## Trypanosoma brucei Tb927.11.6870 14-3-3 protein 2

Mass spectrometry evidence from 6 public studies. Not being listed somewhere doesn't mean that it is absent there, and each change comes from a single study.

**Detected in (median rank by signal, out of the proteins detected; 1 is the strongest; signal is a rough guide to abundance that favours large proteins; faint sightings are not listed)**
- bloodstream form [rank 94 of 3900 (1 study)]
- cultured cells [rank 180 of 3700 (4 studies, 65 to 240)]

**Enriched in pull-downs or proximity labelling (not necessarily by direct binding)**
- anti-GFP pull-downs from cryomilled Trypanosoma brucei cells | TbVPS23 pull-down vs untagged control pull-down | 3.1× (n=2)